**Oryza sativa Ubiquitin-ribosomal protein eS31z fusion protein (RPS27AA) [Q9ARZ9]**

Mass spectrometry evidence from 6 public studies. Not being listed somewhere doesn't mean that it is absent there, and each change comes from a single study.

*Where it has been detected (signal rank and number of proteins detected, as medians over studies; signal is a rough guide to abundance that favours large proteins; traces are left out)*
leaf (Oryza sativa with Magnaporthe oryzae): rank 34 of 2300 (1 study)
seedling: rank 73 of 4200 (1 study)
leaf: rank 110 of 4500 (4 studies, 100 to 3800)
leaf (Oryza sativa with Schizotetranychus oryzae): rank 110 of 510 (1 study)
shoot: rank 2800 of 4300 (1 study)
shoot (Oryza sativa with Rhizoctonia solani): rank 2800 of 4300 (1 study)